## LOC100802075 (NTF2 domain-containing protein) in Glycine max [I1K3M8]

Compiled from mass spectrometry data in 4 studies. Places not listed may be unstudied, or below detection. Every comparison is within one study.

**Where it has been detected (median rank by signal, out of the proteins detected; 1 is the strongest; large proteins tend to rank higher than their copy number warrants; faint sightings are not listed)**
• leaf: rank 1300 of 7200 (1 study)
• alternative protein food: rank 1500 of 4300 (1 study)
• radicle: rank 1300 of 3100 (1 study)
• root: rank 3800 of 5500 (1 study)

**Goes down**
• 50 mM CaCl2 vs water, in radicles of germinating soybean seeds: 2.9x (n=3)